aceK Isocitrate dehydrogenase kinase/phosphatase in Escherichia coli [P11071]

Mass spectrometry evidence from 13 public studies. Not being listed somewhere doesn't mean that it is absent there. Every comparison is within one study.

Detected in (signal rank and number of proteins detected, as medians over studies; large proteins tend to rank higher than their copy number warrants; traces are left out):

  cultured cells: no. 1000 of 2500 (9 studies, middle half 920 to 1200)
  biofilm: no. 1000 of 2400 (1 study)
  cultured cells (Escherichia coli with Escherichia phage hildybeyeler): no. 1300 of 2400 (1 study)

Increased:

  Resc4 expression vs natural metC expression [soluble fraction of E. coli delta metC cells grown in minimal medium to stationary phase]: 2.1-fold (n=3)

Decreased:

  periplasmic hGH production (Hbp signal peptide) vs empty vector [Escherichia coli W3110 Δrha cells carrying a rhamnose-inducible expression vector, grown in LB]: 2.4-fold (n=3)
  lon E240K suppressor vs rnpA49 parent, both at 40 C [Escherichia coli K-12 MG1655 cultures]: 1.5-fold (n=2)